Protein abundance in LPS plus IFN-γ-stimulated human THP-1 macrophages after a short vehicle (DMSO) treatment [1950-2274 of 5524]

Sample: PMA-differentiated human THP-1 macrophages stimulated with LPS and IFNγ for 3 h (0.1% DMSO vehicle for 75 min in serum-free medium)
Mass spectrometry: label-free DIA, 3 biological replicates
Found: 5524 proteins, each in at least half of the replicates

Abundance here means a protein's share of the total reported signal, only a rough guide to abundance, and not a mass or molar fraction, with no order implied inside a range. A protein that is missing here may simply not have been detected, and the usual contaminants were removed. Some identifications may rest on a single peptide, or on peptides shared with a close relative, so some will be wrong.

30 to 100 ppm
ACAP2 (Arf-GAP with coiled-coil, ANK repeat and PH domain-containing protein 2) [Q15057]; ACO1 (Cytoplasmic aconitate hydratase) [P21399]; ACOT13 (Acyl-coenzyme A thioesterase 13) [Q9NPJ3]; ACOT9 (Acyl-coenzyme A thioesterase 9, mitochondrial) [Q9Y305]; ACP2 (Lysosomal acid phosphatase) [P11117]; AGO2 (Protein argonaute-2) [Q9UKV8]; AGPAT1 (1-acyl-sn-glycerol-3-phosphate acyltransferase alpha) [Q99943]; AKAP8 (A-kinase anchor protein 8) [O43823]; AKAP8L (A-kinase anchor protein 8-like) [Q9ULX6]; ALDH1L2 (Mitochondrial 10-formyltetrahydrofolate dehydrogenase) [Q3SY69]; ALDH3B1 (Aldehyde dehydrogenase family 3 member B1) [P43353]; ALG2 (Alpha-1,3/1,6-mannosyltransferase ALG2) [Q9H553]; ANKFY1 (Rabankyrin-5) [Q9P2R3]; AP3M1 (AP-3 complex subunit mu-1) [Q9Y2T2]; APOBEC3C (DNA dC->dU-editing enzyme APOBEC-3C) [Q9NRW3]; APOL2 (Apolipoprotein L2) [Q9BQE5]; APOO (MICOS complex subunit MIC26) [Q9BUR5]; AQR (RNA helicase aquarius) [O60306]; ARHGEF40 (Rho guanine nucleotide exchange factor 40) [Q8TER5]; ARID3A (AT-rich interactive domain-containing protein 3A) [Q99856]; ARRB2 (Beta-arrestin-2) [P32121]; ARRDC1 (Arrestin domain-containing protein 1) [Q8N5I2]; ASCC1 (Activating signal cointegrator 1 complex subunit 1) [Q8N9N2]; ASNS (Asparagine synthetase [glutamine-hydrolyzing]) [P08243]; ATP5MJ (ATP synthase F(0) complex subunit j, mitochondrial) [P56378]; ATP6V0A1 (V-type proton ATPase 116 kDa subunit a 1) [Q93050]; BABAM1 (BRISC and BRCA1-A complex member 1) [Q9NWV8].
BACC1 (BPTF-associated chromatin complex component 1) [Q8IXM2]; BAG2 (BAG family molecular chaperone regulator 2) [O95816]; BCAT2 (Branched-chain-amino-acid aminotransferase, mitochondrial) [O15382]; BCKDK (Branched-chain alpha-ketoacid dehydrogenase kinase) [O14874]; BIRC6 (Dual E2 ubiquitin-conjugating enzyme/E3 ubiquitin-protein ligase BIRC6) [Q9NR09]; BMP2K (BMP-2-inducible protein kinase) [Q9NSY1]; BNIP1 (Vesicle transport protein SEC20) [Q12981]; C17orf75 (Protein Njmu-R1) [Q9HAS0]; C1orf50 (Uncharacterized protein C1orf50) [Q9BV19]; C6orf120 (UPF0669 protein C6orf120) [Q7Z4R8]; CASP4 (Caspase-4) [P49662]; CC2D1A (Coiled-coil and C2 domain-containing protein 1A) [Q6P1N0]; CC2D1B (Coiled-coil and C2 domain-containing protein 1B) [Q5T0F9]; CCDC25 (Coiled-coil domain-containing protein 25) [Q86WR0]; CD83 (CD83 antigen) [Q01151]; CD99L2 (CD99 antigen-like protein 2) [Q8TCZ2]; CDC20 (Cell division cycle protein 20 homolog) [Q12834]; CDC73 (Parafibromin) [Q6P1J9]; CEBPA (CCAAT/enhancer-binding protein alpha) [P49715]; CFAP20 (Cilia- and flagella-associated protein 20) [Q9Y6A4]; CIAO2A (Cytosolic iron-sulfur assembly component 2A) [Q9H5X1]; CKS1B (Cyclin-dependent kinases regulatory subunit 1) [P61024]; COA3 (Cytochrome c oxidase assembly factor 3 homolog, mitochondrial) [Q9Y2R0]; COPS7B (COP9 signalosome complex subunit 7b) [Q9H9Q2]; COX7A2 (Cytochrome c oxidase subunit 7A2, mitochondrial) [P14406]; CPD (Carboxypeptidase D) [O75976]; CRNKL1 (Crooked neck-like protein 1) [Q9BZJ0].
CRYZL1 (Quinone oxidoreductase-like protein 1) [O95825]; CTNND1 (Catenin delta-1) [O60716]; CUL5 (Cullin-5) [Q93034]; CWC22 (Pre-mRNA-splicing factor CWC22 homolog) [Q9HCG8]; CYFIP2 (Cytoplasmic FMR1-interacting protein 2) [Q96F07]; DAB2 (Disabled homolog 2) [P98082]; DAGLB (Diacylglycerol lipase-beta) [Q8NCG7]; DCAF8 (DDB1- and CUL4-associated factor 8) [Q5TAQ9]; DCTN1 (Dynactin subunit 1) [Q14203]; DCUN1D1 (DCN1-like protein 1) [Q96GG9]; DDI2 (Protein DDI1 homolog 2) [Q5TDH0]; DDX20 (Probable ATP-dependent RNA helicase DDX20) [Q9UHI6]; DEF6 (Differentially expressed in FDCP 6 homolog) [Q9H4E7]; DERPC (Decreased expression in renal and prostate cancer protein) [P0CG12]; DGAT1 (Diacylglycerol O-acyltransferase 1) [O75907]; DGKZ (Diacylglycerol kinase zeta) [Q13574]; DHX30 (ATP-dependent RNA helicase DHX30) [Q7L2E3]; DHX35 (Probable ATP-dependent RNA helicase DHX35) [Q9H5Z1]; DNAJB14 (DnaJ homolog subfamily B member 14) [Q8TBM8]; DNAJB6 (DnaJ homolog subfamily B member 6) [O75190]; DNTTIP2 (Deoxynucleotidyltransferase terminal-interacting protein 2) [Q5QJE6]; DOCK5 (Dedicator of cytokinesis protein 5) [Q9H7D0]; DPY19L1 (Protein C-mannosyl-transferase DPY19L1) [Q2PZI1]; DTX3L (E3 ubiquitin-protein ligase DTX3L) [Q8TDB6]; DUSP12 (Dual specificity protein phosphatase 12) [Q9UNI6]; DYNC1LI2 (Cytoplasmic dynein 1 light intermediate chain 2) [O43237]; DYNLRB1 (Dynein light chain roadblock-type 1) [Q9NP97].
DYNLT1 (Dynein light chain Tctex-type 1) [P63172]; EIF2B4 (Translation initiation factor eIF2B subunit delta) [Q9UI10]; EIF4G3 (Eukaryotic translation initiation factor 4 gamma 3) [O43432]; ELF1 (ETS-related transcription factor Elf-1) [P32519]; EMC3 (ER membrane protein complex subunit 3) [Q9P0I2]; EMILIN2 (EMILIN-2) [Q9BXX0]; EPS15 (Epidermal growth factor receptor substrate 15) [P42566]; ERGIC1 (Endoplasmic reticulum-Golgi intermediate compartment protein 1) [Q969X5]; ESF1 (ESF1 homolog) [Q9H501]; EXOSC1 (Exosome complex component CSL4) [Q9Y3B2]; FAF1 (FAS-associated factor 1) [Q9UNN5]; FAM114A1 (Protein NOXP20) [Q8IWE2]; FAM177A1 (Protein FAM177A1) [Q8N128]; FDFT1 (Squalene synthase) [P37268]; FHL1 (Four and a half LIM domains protein 1) [Q13642]; FIS1 (Mitochondrial fission 1 protein) [Q9Y3D6]; FMNL2 (Formin-like protein 2) [Q96PY5]; FMR1 (Fragile X messenger ribonucleoprotein 1) [Q06787]; FNBP1 (Formin-binding protein 1) [Q96RU3]; FNDC3B (Fibronectin type III domain-containing protein 3B) [Q53EP0]; FOXJ3 (Forkhead box protein J3) [Q9UPW0]; GHDC (GH3 domain-containing protein) [Q8N2G8]; GHITM (Growth hormone-inducible transmembrane protein) [Q9H3K2]; GK (Glycerol kinase) [P32189]; GLG1 (Golgi apparatus protein 1) [Q92896]; GNA13 (Guanine nucleotide-binding protein subunit alpha-13) [Q14344]; GNAS (Guanine nucleotide-binding protein G(s) subunit alpha isoforms XLas) [Q5JWF2].
GOLGA4 (Golgin subfamily A member 4) [Q13439]; GOLGB1 (Golgin subfamily B member 1) [Q14789]; GOSR2 (Golgi SNAP receptor complex member 2) [O14653]; GPHN (Gephyrin) [Q9NQX3]; GSDMD (Gasdermin-D) [P57764]; GTF2F1 (General transcription factor IIF subunit 1) [P35269]; HACD3 (Very-long-chain (3R)-3-hydroxyacyl-CoA dehydratase 3) [Q9P035]; HAUS7 (HAUS augmin-like complex subunit 7) [Q99871]; HEBP1 (Heme-binding protein 1) [Q9NRV9]; HGH1 (Protein HGH1 homolog) [Q9BTY7]; HK3 (Hexokinase-3) [P52790]; HLA-DRB1 (HLA class II histocompatibility antigen, DRB1 beta chain) [P01911]; HSD17B7 (3-keto-steroid reductase/17-beta-hydroxysteroid dehydrogenase 7) [P56937]; HSPA13 (Heat shock 70 kDa protein 13) [P48723]; HTRA2 (Serine protease HTRA2, mitochondrial) [O43464]; IKBKG (NF-kappa-B essential modulator) [Q9Y6K9]; IMPDH1 (Inosine-5'-monophosphate dehydrogenase 1) [P20839]; IQGAP2 (Ras GTPase-activating-like protein IQGAP2) [Q13576]; IRAK4 (Interleukin-1 receptor-associated kinase 4) [Q9NWZ3]; IRF1 (Interferon regulatory factor 1) [P10914]; IRF8 (Interferon regulatory factor 8) [Q02556]; ISG20 (Interferon-stimulated gene 20 kDa protein) [Q96AZ6]; ITPR1 (Inositol 1,4,5-trisphosphate-gated calcium channel ITPR1) [Q14643]; JAGN1 (Protein jagunal homolog 1) [Q8N5M9]; JUNB (Transcription factor JunB) [P17275]; KGD4 (Alpha-ketoglutarate dehydrogenase component 4) [P82909]; LAPTM5 (Lysosomal-associated transmembrane protein 5) [Q13571].
LGALS8 (Galectin-8) [O00214]; LMAN2L (VIP36-like protein) [Q9H0V9]; LPP (Lipoma-preferred partner) [Q93052]; LRRC25 (Leucine-rich repeat-containing protein 25) [Q8N386]; LRRC57 (Leucine-rich repeat-containing protein 57) [Q8N9N7]; LRRC8C (Volume-regulated anion channel subunit LRRC8C) [Q8TDW0]; LRSAM1 (E3 ubiquitin-protein ligase LRSAM1) [Q6UWE0]; LSS (Lanosterol synthase) [P48449]; LZIC (Protein LZIC) [Q8WZA0]; MAFB (Transcription factor MafB) [Q9Y5Q3]; MAGED2 (Melanoma-associated antigen D2) [Q9UNF1]; MAN1B1 (Endoplasmic reticulum mannosyl-oligosaccharide 1,2-alpha-mannosidase) [Q9UKM7]; MAP2K4 (Dual specificity mitogen-activated protein kinase kinase 4) [P45985]; MCEMP1 (Mast cell-expressed membrane protein 1) [Q8IX19]; MEAK7 (MTOR-associated protein MEAK7) [Q6P9B6]; MECP2 (Methyl-CpG-binding protein 2) [P51608]; MGST1 (Microsomal glutathione S-transferase 1) [P10620]; MPHOSPH10 (U3 small nucleolar ribonucleoprotein protein MPP10) [O00566]; MPST (3-mercaptopyruvate sulfurtransferase) [P25325]; MRPL13 (Large ribosomal subunit protein uL13m) [Q9BYD1]; MRPL14 (Large ribosomal subunit protein uL14m) [Q6P1L8]; MRPL21 (Large ribosomal subunit protein bL21m) [Q7Z2W9]; MRPL22 (Large ribosomal subunit protein uL22m) [Q9NWU5]; MRPL23 (Large ribosomal subunit protein uL23m) [Q16540]; MRPL41 (Large ribosomal subunit protein mL41) [Q8IXM3]; MRPL44 (Large ribosomal subunit protein mL44) [Q9H9J2]; MRPL47 (Large ribosomal subunit protein uL29m) [Q9HD33].
MRPL49 (Large ribosomal subunit protein mL49) [Q13405]; MRPL50 (Large ribosomal subunit protein mL50) [Q8N5N7]; MRPL55 (Large ribosomal subunit protein mL55) [Q7Z7F7]; MRPS17 (Small ribosomal subunit protein uS17m) [Q9Y2R5]; MSH2 (DNA mismatch repair protein Msh2) [P43246]; MSTO1 (Protein misato homolog 1) [Q9BUK6]; MTX2 (Metaxin-2) [O75431]; MYEF2 (Myelin expression factor 2) [Q9P2K5]; MYG1 (MYG1 exonuclease) [Q9HB07]; MYOF (Myoferlin) [Q9NZM1]; NADK2 (NAD kinase 2, mitochondrial) [Q4G0N4]; NAXD (ATP-dependent (S)-NAD(P)H-hydrate dehydratase) [Q8IW45]; NCBP2 (Nuclear cap-binding protein subunit 2) [P52298]; NDC1 (Nucleoporin NDC1) [Q9BTX1]; NDUFA9 (NADH dehydrogenase [ubiquinone] 1 alpha subcomplex subunit 9, mitochondrial) [Q16795]; NDUFB4 (NADH dehydrogenase [ubiquinone] 1 beta subcomplex subunit 4) [O95168]; NDUFB9 (NADH dehydrogenase [ubiquinone] 1 beta subcomplex subunit 9) [Q9Y6M9]; NDUFS4 (NADH dehydrogenase [ubiquinone] iron-sulfur protein 4, mitochondrial) [O43181]; NDUFV1 (NADH dehydrogenase [ubiquinone] flavoprotein 1, mitochondrial) [P49821]; NEK7 (Serine/threonine-protein kinase Nek7) [Q8TDX7]; NELFB (Negative elongation factor B) [Q8WX92]; NFU1 (NFU1 iron-sulfur cluster scaffold homolog, mitochondrial) [Q9UMS0]; NIP7 (60S ribosome subunit biogenesis protein NIP7 homolog) [Q9Y221]; NKRF (NF-kappa-B-repressing factor) [O15226]; NOB1 (RNA-binding protein NOB1) [Q9ULX3]; NOC3L (Nucleolar complex protein 3 homolog) [Q8WTT2]; NOL6 (Nucleolar protein 6) [Q9H6R4].
NOL7 (U3 small nucleolar RNA-associated protein NOL7) [Q9UMY1]; NOTCH1 (Neurogenic locus notch homolog protein 1) [P46531]; NPL (N-acetylneuraminate lyase) [Q9BXD5]; NRP1 (Neuropilin-1) [O14786]; NSA2 (Ribosome biogenesis protein NSA2 homolog) [O95478]; NT5DC1 (5'-nucleotidase domain-containing protein 1) [Q5TFE4]; NUDT2 (Bis(5'-nucleosyl)-tetraphosphatase [asymmetrical]) [P50583]; NUDT3 (Diphosphoinositol polyphosphate phosphohydrolase 1) [O95989]; NUFIP2 (FMR1-interacting protein NUFIP2) [Q7Z417]; NUMB (Protein numb homolog) [P49757]; NUP43 (Nucleoporin Nup43) [Q8NFH3]; OAS1 (2'-5'-oligoadenylate synthase 1) [P00973]; OXA1L (Mitochondrial inner membrane protein OXA1L) [Q15070]; PAK1 (Serine/threonine-protein kinase PAK 1) [Q13153]; PAPOLA (Poly(A) polymerase alpha) [P51003]; PARP14 (Protein mono-ADP-ribosyltransferase PARP14) [Q460N5]; PDCD11 (Protein RRP5 homolog) [Q14690]; PDE12 (2',5'-phosphodiesterase 12) [Q6L8Q7]; PDLIM1 (PDZ and LIM domain protein 1) [O00151]; PFDN4 (Prefoldin subunit 4) [Q9NQP4]; PHC2 (Polyhomeotic-like protein 2) [Q8IXK0]; PLA2G4A (Cytosolic phospholipase A2) [P47712]; PLAA (Phospholipase A-2-activating protein) [Q9Y263]; POLDIP2 (Polymerase delta-interacting protein 2) [Q9Y2S7]; PPIL4 (Peptidyl-prolyl cis-trans isomerase-like 4) [Q8WUA2]; PRPS2 (Ribose-phosphate pyrophosphokinase 2) [P11908]; PRPSAP1 (Phosphoribosyl pyrophosphate synthase-associated protein 1) [Q14558].
PSTPIP2 (Proline-serine-threonine phosphatase-interacting protein 2) [Q9H939]; PTGS2 (Prostaglandin G/H synthase 2) [P35354]; PTRH2 (Peptidyl-tRNA hydrolase 2, mitochondrial) [Q9Y3E5]; PUM1 (Pumilio homolog 1) [Q14671]; PWP1 (Periodic tryptophan protein 1 homolog) [Q13610]; PYCR3 (Pyrroline-5-carboxylate reductase 3) [Q53H96]; RAB11FIP5 (Rab11 family-interacting protein 5) [Q9BXF6]; RAB4A (Ras-related protein Rab-4A) [P20338]; RABGGTA (Geranylgeranyl transferase type-2 subunit alpha) [Q92696]; RABL3 (Rab-like protein 3) [Q5HYI8]; RASSF5 (Ras association domain-containing protein 5) [Q8WWW0]; RB1 (Retinoblastoma-associated protein) [P06400]; RBM10 (RNA-binding protein 10) [P98175]; RBM27 (RNA-binding protein 27) [Q9P2N5]; RBM28 (RNA-binding protein 28) [Q9NW13]; RCSD1 (CapZ-interacting protein) [Q6JBY9]; REXO4 (RNA exonuclease 4) [Q9GZR2]; RFC3 (Replication factor C subunit 3) [P40938]; RFTN1 (Raftlin) [Q14699]; RIC8A (Chaperone Ric-8A) [Q9NPQ8]; RIGI (Antiviral innate immune response receptor RIG-I) [O95786]; RMND1 (Required for meiotic nuclear division protein 1 homolog) [Q9NWS8]; RNASEH2A (Ribonuclease H2 subunit A) [O75792]; RNF213 (E3 ubiquitin-protein ligase RNF213) [Q63HN8]; RNMT (mRNA cap guanine-N(7) methyltransferase) [O43148]; RPAP3 (RNA polymerase II-associated protein 3) [Q9H6T3]; RRAGA (Ras-related GTP-binding protein A) [Q7L523].
RRP12 (RRP12-like protein) [Q5JTH9]; RRP7A (Ribosomal RNA-processing protein 7 homolog A) [Q9Y3A4]; S100B (Protein S100-B) [P04271]; SAP30BP (SAP30-binding protein) [Q9UHR5]; SASH1 (SAM and SH3 domain-containing protein 1) [O94885]; SEH1L (Nucleoporin SEH1) [Q96EE3]; SELENOT (Thioredoxin reductase-like selenoprotein T) [P62341]; SEPHS1 (Selenide, water dikinase 1) [P49903]; SEPTIN6 (Septin-6) [Q14141]; SETD3 (Actin-histidine N-methyltransferase) [Q86TU7]; SGSH (N-sulphoglucosamine sulphohydrolase) [P51688]; SH3PXD2B (SH3 and PX domain-containing protein 2B) [A1X283]; SIAE (Sialate O-acetylesterase) [Q9HAT2]; SIRT2 (NAD-dependent protein deacetylase sirtuin-2) [Q8IXJ6]; SLC25A19 (Mitochondrial thiamine pyrophosphate carrier) [Q9HC21]; SLC25A20 (Mitochondrial carnitine/acylcarnitine carrier protein) [O43772]; SLC27A3 (Long-chain fatty acid transport protein 3) [Q5K4L6]; SLC67A1 (Solute carrier family 67 member A1) [Q96BI1]; SMARCD2 (SWI/SNF-related matrix-associated actin-dependent regulator of chromatin subfamily D member 2) [Q92925]; SMN1 (Survival motor neuron protein) [Q16637]; SMNDC1 (Survival of motor neuron-related-splicing factor 30) [O75940]; SMS (Spermine synthase) [P52788]; SNX18 (Sorting nexin-18) [Q96RF0]; SPP1 (Osteopontin) [P10451]; SPPL2A (Signal peptide peptidase-like 2A) [Q8TCT8]; SPR (Sepiapterin reductase) [P35270]; SSR3 (Translocon-associated protein subunit gamma) [Q9UNL2].
STAG2 (Cohesin subunit SA-2) [Q8N3U4]; STAT2 (Signal transducer and activator of transcription 2) [P52630]; STING1 (Stimulator of interferon genes protein) [Q86WV6]; STK24 (Serine/threonine-protein kinase 24) [Q9Y6E0]; STRN (Striatin) [O43815]; STX18 (Syntaxin-18) [Q9P2W9]; SUDS3 (Sin3 histone deacetylase corepressor complex component SDS3) [Q9H7L9]; SUPT6H (Transcription elongation factor SPT6) [Q7KZ85]; SYAP1 (Synapse-associated protein 1) [Q96A49]; SYNGR2 (Synaptogyrin-2) [O43760]; TACC1 (Transforming acidic coiled-coil-containing protein 1) [O75410]; TBL3 (Transducin beta-like protein 3) [Q12788]; THEMIS2 (Protein THEMIS2) [Q5TEJ8]; TIA1 (Cytotoxic granule associated RNA binding protein TIA1) [P31483]; TIMM10 (Mitochondrial import inner membrane translocase subunit Tim10) [P62072]; TIMMDC1 (Complex I assembly factor TIMMDC1, mitochondrial) [Q9NPL8]; TLE3 (Transducin-like enhancer protein 3) [Q04726]; TMED3 (Transmembrane emp24 domain-containing protein 3) [Q9Y3Q3]; TMEM205 (Transmembrane protein 205) [Q6UW68]; TMEM214 (Transmembrane protein 214) [Q6NUQ4]; TMEM41B (Transmembrane protein 41B) [Q5BJD5]; TMPPE (Transmembrane protein with metallophosphoesterase domain) [Q6ZT21]; TMT1A (Thiol S-methyltransferase TMT1A) [Q9H8H3]; TMX2 (Thioredoxin-related transmembrane protein 2) [Q9Y320]; TOP2B (DNA topoisomerase 2-beta) [Q02880]; TOR2A (Torsin-2A) [Q5JU69]; TP53BP1 (TP53-binding protein 1) [Q12888].
TP53RK (EKC/KEOPS complex subunit TP53RK) [Q96S44]; TRABD (TraB domain-containing protein) [Q9H4I3]; TRAF3IP3 (TRAF3-interacting JNK-activating modulator) [Q9Y228]; TRAPPC8 (Trafficking protein particle complex subunit 8) [Q9Y2L5]; TRIR (Telomerase RNA component interacting RNase) [Q9BQ61]; TSG101 (Tumor susceptibility gene 101 protein) [Q99816]; TXNDC9 (Thioredoxin domain-containing protein 9) [O14530]; U2SURP (U2 snRNP-associated SURP motif-containing protein) [O15042]; UBA3 (NEDD8-activating enzyme E1 catalytic subunit) [Q8TBC4]; UBASH3B (Ubiquitin-associated and SH3 domain-containing protein B) [Q8TF42]; UBE2G2 (Ubiquitin-conjugating enzyme E2 G2) [P60604]; UBE2Z (Ubiquitin-conjugating enzyme E2 Z) [Q9H832]; UBQLN1 (Ubiquilin-1) [Q9UMX0]; UBXN4 (UBX domain-containing protein 4) [Q92575]; UFD1 (Ubiquitin recognition factor in ER-associated degradation protein 1) [Q92890]; UNC45A (Protein unc-45 homolog A) [Q9H3U1]; UQCRH (Cytochrome b-c1 complex subunit 6, mitochondrial) [P07919]; UTP15 (U3 small nucleolar RNA-associated protein 15 homolog) [Q8TED0]; UTRN (Utrophin) [P46939]; VAMP3 (Vesicle-associated membrane protein 3) [Q15836]; VPS36 (Vacuolar protein-sorting-associated protein 36) [Q86VN1]; VRK1 (Serine/threonine-protein kinase VRK1) [Q99986]; WASHC4 (WASH complex subunit 4) [Q2M389]; WDR3 (WD repeat-containing protein 3) [Q9UNX4]; WTAP (Pre-mRNA-splicing regulator WTAP) [Q15007]; YLPM1 (YLP motif-containing protein 1) [P49750]; YTHDC1 (YTH domain-containing protein 1) [Q96MU7].
ZFPL1 (Zinc finger protein-like 1) [O95159].